MMP9, Matrix metalloproteinase-9 in Macaca mulatta

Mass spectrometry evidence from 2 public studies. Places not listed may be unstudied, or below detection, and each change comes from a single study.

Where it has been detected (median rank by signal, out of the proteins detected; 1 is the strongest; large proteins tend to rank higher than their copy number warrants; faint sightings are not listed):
- adrenal gland	#430 of 7100 (1 study)
- lung	#1200 of 6200 (1 study)
- spleen	#1700 of 6400 (1 study)
- femoral vein	#1500 of 3300 (1 study)
- seminal plasma	#1000 of 1600 (1 study)
- cecum	#2200 of 6500 (1 study)
- ileocecum	#3000 of 5300 (1 study)